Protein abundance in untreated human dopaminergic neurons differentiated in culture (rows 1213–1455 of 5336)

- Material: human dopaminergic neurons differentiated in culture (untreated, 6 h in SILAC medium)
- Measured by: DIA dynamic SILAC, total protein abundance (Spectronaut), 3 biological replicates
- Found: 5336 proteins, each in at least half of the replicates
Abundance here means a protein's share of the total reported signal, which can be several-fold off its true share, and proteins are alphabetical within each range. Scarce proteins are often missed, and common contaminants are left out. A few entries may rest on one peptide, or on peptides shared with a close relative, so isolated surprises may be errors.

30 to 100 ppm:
gene name,name
ABRACL,Costars family protein ABRACL
ACAA2,"3-ketoacyl-CoA thiolase, mitochondrial"
ADAR,Double-stranded RNA-specific adenosine deaminase
ADGRG1,Adhesion G-protein coupled receptor G1
ADO,2-aminoethanethiol dioxygenase
AFDN,Afadin
AFG3L2,Mitochondrial inner membrane m-AAA protease component AFG3L2
AIMP1,Aminoacyl tRNA synthase complex-interacting multifunctional protein 1
AIP,AH receptor-interacting protein
ALDH18A1,Delta-1-pyrroline-5-carboxylate synthase
ALDH1B1,"Aldehyde dehydrogenase X, mitochondrial"
ALDH5A1,"Succinate-semialdehyde dehydrogenase, mitochondrial"
ANKFY1,Rabankyrin-5
AP1G1,AP-1 complex subunit gamma-1
AP3B2,AP-3 complex subunit beta-2
APEH,Acylamino-acid-releasing enzyme
ARF5,ADP-ribosylation factor 5
ARHGAP1,Rho GTPase-activating protein 1
ARL2,ADP-ribosylation factor-like protein 2
ARRB1,Beta-arrestin-1
ATAD3A,ATPase family AAA domain-containing protein 3A
ATL1,Atlastin-1
ATP1A1,Sodium/potassium-transporting ATPase subunit alpha-1
ATP2B2,Plasma membrane calcium-transporting ATPase 2
ATP5IF1,"ATPase inhibitor, mitochondrial"
ATP5MK,"ATP synthase F(0) complex subunit k, mitochondrial"
ATP6V1G2,V-type proton ATPase subunit G 2
ATXN10,Ataxin-10
B4DLN1,"cDNA FLJ60124, highly similar to Mitochondrial dicarboxylate carrier"
BCL7A,B-cell CLL/lymphoma 7 protein family member A
BPNT1,"3'(2'),5'-bisphosphate nucleotidase 1"
BSCL2,Seipin
CADM3,Cell adhesion molecule 3
CAP2,Adenylyl cyclase-associated protein 2
CAPN2,Calpain-2 catalytic subunit
CBR1,Carbonyl reductase [NADPH] 1
CCAR1,Cell division cycle and apoptosis regulator protein 1
CD276,CD276 antigen
CDIPT,CDP-diacylglycerol--inositol 3-phosphatidyltransferase
CELF2,CUGBP Elav-like family member 2
CISD2,CDGSH iron-sulfur domain-containing protein 2
COPE,Coatomer subunit epsilon
COPG1,Coatomer subunit gamma-1
COPG2,Coatomer subunit gamma-2
COPS3,COP9 signalosome complex subunit 3
COPS8,COP9 signalosome complex subunit 8
COPZ1,Coatomer subunit zeta-1
CORO7,Coronin-7
CPE,Carboxypeptidase E
CREB1,Cyclic AMP-responsive element-binding protein 1
CTNNBL1,Beta-catenin-like protein 1
CTNND1,Catenin delta-1
CTPS1,CTP synthase 1
CUL3,Cullin-3
CUL5,Cullin-5
CYFIP2,Cytoplasmic FMR1-interacting protein 2
CYRIB,CYFIP-related Rac1 interactor B
CZIB,CXXC motif containing zinc binding protein
DAD1,Dolichyl-diphosphooligosaccharide--protein glycosyltransferase subunit DAD1
DCAF7,DDB1- and CUL4-associated factor 7
DCLK2,Serine/threonine-protein kinase DCLK2
DCTN4,Dynactin subunit 4
DCTN5,Dynactin subunit 5
DCXR,L-xylulose reductase
DENR,Density-regulated protein
DPY30,Protein dpy-30 homolog
DRAP1,Dr1-associated corepressor
EEF1E1,Eukaryotic translation elongation factor 1 epsilon-1
EIF3G,Eukaryotic translation initiation factor 3 subunit G
EIF3L,Eukaryotic translation initiation factor 3 subunit L
EIF3M,Eukaryotic translation initiation factor 3 subunit M
ELAC2,Zinc phosphodiesterase ELAC protein 2
ENAH,ENAH actin regulator
EPHA7,Ephrin type-A receptor 7
EPHB2,Ephrin type-B receptor 2
FAHD1,"Oxaloacetate tautomerase FAHD1, mitochondrial"
FAM136A,Protein FAM136A
FGF13,Fibroblast growth factor 13
FTO,Alpha-ketoglutarate-dependent dioxygenase FTO
GABARAPL2,Gamma-aminobutyric acid receptor-associated protein-like 2
GGCT,Gamma-glutamylcyclotransferase
GGPS1,Geranylgeranyl pyrophosphate synthase
GLB1,Beta-galactosidase
GLRX,Glutaredoxin-1
GNAZ,Guanine nucleotide-binding protein G(z) subunit alpha
GORASP2,Golgi reassembly-stacking protein 2
GSS,Glutathione synthetase
GSTA4,Glutathione S-transferase A4
GUK1,Guanylate kinase
H2AC21,Histone H2A type 2-B
hCG_2043426,RNA helicase
HEXA,Beta-hexosaminidase subunit alpha
HEXB,Beta-hexosaminidase subunit beta
HINT2,Adenosine 5'-monophosphoramidase HINT2
HSBP1,Heat shock factor-binding protein 1
HSD17B12,Very-long-chain 3-oxoacyl-CoA reductase
HSPA4L,Heat shock 70 kDa protein 4L
IDI1,Isopentenyl-diphosphate Delta-isomerase 1
IVD,"Isovaleryl-CoA dehydrogenase, mitochondrial"
KIF21B,Kinesin-like protein KIF21B
KLC4,Kinesin light chain 4
KPNA4,Importin subunit alpha-3
LAMTOR3,Ragulator complex protein LAMTOR3
LAMTOR4,Ragulator complex protein LAMTOR4
LBR,Delta(14)-sterol reductase LBR
LCMT1,Leucine carboxyl methyltransferase 1
LIN7C,Protein lin-7 homolog C
LMAN1,Protein ERGIC-53
LRRC4B,Leucine-rich repeat-containing protein 4B
LTN1,E3 ubiquitin-protein ligase listerin
MACF1,Microtubule actin crosslinking factor 1
MANF,Mesencephalic astrocyte-derived neurotrophic factor
MAP2K1,Dual specificity mitogen-activated protein kinase kinase 1
ME2,"NAD-dependent malic enzyme, mitochondrial"
MEX3B,RNA-binding protein MEX3B
MLEC,Malectin
MSI2,RNA-binding protein Musashi homolog 2
MTCH1,Mitochondrial carrier homolog 1
MTCL3,Microtubule cross-linking factor 3
MTHFD1,"C-1-tetrahydrofolate synthase, cytoplasmic"
MTX2,Metaxin-2
MYH9,Myosin-9
NAE1,NEDD8-activating enzyme E1 regulatory subunit
NAMPT,Nicotinamide phosphoribosyltransferase
NDUFA8,NADH dehydrogenase [ubiquinone] 1 alpha subcomplex subunit 8
NDUFAB1,"Acyl carrier protein, mitochondrial"
NDUFB3,NADH dehydrogenase [ubiquinone] 1 beta subcomplex subunit 3
NDUFB4,NADH dehydrogenase [ubiquinone] 1 beta subcomplex subunit 4
NDUFB8,"NADH dehydrogenase [ubiquinone] 1 beta subcomplex subunit 8, mitochondrial"
NDUFS2,"NADH dehydrogenase [ubiquinone] iron-sulfur protein 2, mitochondrial"
NDUFV1,"NADH dehydrogenase [ubiquinone] flavoprotein 1, mitochondrial"
NECAP1,Adaptin ear-binding coat-associated protein 1
NFYA,Nuclear transcription factor Y subunit alpha
NOVA2,RNA-binding protein Nova-2
NSDHL,"Sterol-4-alpha-carboxylate 3-dehydrogenase, decarboxylating"
NT5C2,Cytosolic purine 5'-nucleotidase
NUP93,Nuclear pore complex protein Nup93
OCIAD1,OCIA domain-containing protein 1
OGDH,2-oxoglutarate dehydrogenase complex component E1
PDXK,Pyridoxal kinase
PEF1,Peflin
PFDN4,Prefoldin subunit 4
PGM3,Phosphoacetylglucosamine mutase
PHF5A,PHD finger-like domain-containing protein 5A
PHPT1,14 kDa phosphohistidine phosphatase
PIP4K2A,Phosphatidylinositol 5-phosphate 4-kinase type-2 alpha
PLAA,Phospholipase A-2-activating protein
PLCG1,"1-phosphatidylinositol 4,5-bisphosphate phosphodiesterase gamma-1"
PLEC,Plectin
PON2,Paraoxonase
PPA2,"Inorganic pyrophosphatase 2, mitochondrial"
PPIH,Peptidyl-prolyl cis-trans isomerase H
PPIL3,Peptidyl-prolyl cis-trans isomerase-like 3
PPM1H,Protein phosphatase 1H
PPP1R9B,Neurabin-2
PPP2R5D,Serine/threonine-protein phosphatase 2A 56 kDa regulatory subunit delta isoform
PPP2R5E,Serine/threonine-protein phosphatase 2A 56 kDa regulatory subunit epsilon isoform
PRPF31,U4/U6 small nuclear ribonucleoprotein Prp31
PRPSAP2,Phosphoribosyl pyrophosphate synthase-associated protein 2
RAB10,Ras-related protein Rab-10
RAB21,Ras-related protein Rab-21
RABIF,Guanine nucleotide exchange factor MSS4
RANGAP1,Ran GTPase-activating protein 1
RAP1GDS1,Rap1 GTPase-GDP dissociation stimulator 1
RB1CC1,RB1-inducible coiled-coil protein 1
RBM25,RNA-binding protein 25
RPA2,Replication protein A 32 kDa subunit
RPL10,Large ribosomal subunit protein uL16
RPL14,Large ribosomal subunit protein eL14
RPL18,Large ribosomal subunit protein eL18
RPL34,Large ribosomal subunit protein eL34
RPS5,Small ribosomal subunit protein uS7
RRAGC,Ras-related GTP-binding protein C
RTCA,RNA 3'-terminal phosphate cyclase
SARM1,NAD(+) hydrolase SARM1
SART3,"Spliceosome associated factor 3, U4/U6 recycling protein"
SCAMP1,Secretory carrier-associated membrane protein 1
SCG2,Secretogranin-2
SEC23A,Protein transport protein Sec23A
SEC24C,Protein transport protein Sec24C
SERBP1,SERPINE1 mRNA-binding protein 1
SERPINH1,Serpin H1
SF3B6,Splicing factor 3B subunit 6
SH3GLB1,Endophilin-B1
SHTN1,Shootin-1
SKIC8,Superkiller complex protein 8
SLC25A13,"Electrogenic aspartate/glutamate antiporter SLC25A13, mitochondrial"
SLC25A5,ADP/ATP translocase 2
SLC3A2,Amino acid transporter heavy chain SLC3A2
SMARCB1,SWI/SNF-related matrix-associated actin-dependent regulator of chromatin subfamily B member 1
SMARCD1,SWI/SNF-related matrix-associated actin-dependent regulator of chromatin subfamily D member 1
SMPD3,Sphingomyelin phosphodiesterase 3
SMS,Spermine synthase
SNRNP40,U5 small nuclear ribonucleoprotein 40 kDa protein
SNRPB2,U2 small nuclear ribonucleoprotein B''
SNRPC,U1 small nuclear ribonucleoprotein C
SNRPD1,Small nuclear ribonucleoprotein Sm D1
SNX4,Sorting nexin-4
SNX6,Sorting nexin
SORD,Sorbitol dehydrogenase
SPCS3,Signal peptidase complex subunit 3
SRSF11,Serine/arginine-rich splicing factor 11
SSR1,Translocon-associated protein subunit alpha
STAM,Signal transducing adapter molecule 1
STT3A,Dolichyl-diphosphooligosaccharide--protein glycosyltransferase subunit STT3A
SURF4,Surfeit locus protein 4
SYNJ1,Synaptojanin-1
SYT2,Synaptotagmin-2
TCOF1,Treacle protein
TECR,Very-long-chain enoyl-CoA reductase
THSD7A,Thrombospondin type-1 domain-containing protein 7A
TIAL1,Nucleolysin TIAR
TMED2,Transmembrane emp24 domain-containing protein 2
TMEM33,Transmembrane protein 33
TMEM35A,Novel acetylcholine receptor chaperone
TOMM20,Mitochondrial import receptor subunit TOM20 homolog
TOMM5,Mitochondrial import receptor subunit TOM5 homolog
TPM2,Tropomyosin beta chain
TPP1,Tripeptidyl-peptidase 1
TPP2,Tripeptidyl-peptidase 2
TPPP,Tubulin polymerization-promoting protein
TSC22D1,TSC22 domain family protein 1
TSC22D3,TSC22 domain family protein 3
TSNAX,Translin-associated protein X
TUBA1C,Tubulin alpha chain
TUBGCP2,Gamma-tubulin complex component 2
UBA6,Ubiquitin-like modifier-activating enzyme 6
UBE2E2,Ubiquitin-conjugating enzyme E2 E2
UBE2K,Ubiquitin-conjugating enzyme E2 K
UBE2L3,Ubiquitin-conjugating enzyme E2 L3
UBTF,Nucleolar transcription factor 1
UBXN7,UBX domain-containing protein 7
UCHL5,Ubiquitin carboxyl-terminal hydrolase isozyme L5
UPF1,Regulator of nonsense transcripts 1
USP9X,ubiquitinyl hydrolase 1
VAPB,Vesicle-associated membrane protein-associated protein B/C
VPS25,Vacuolar protein-sorting-associated protein 25
WDR18,WD repeat-containing protein 18
WDR47,WD repeat-containing protein 47
WDR82,WD repeat-containing protein 82
YLPM1,YLP motif-containing protein 1
ZC2HC1A,Zinc finger C2HC domain-containing protein 1A
ZYX,Zyxin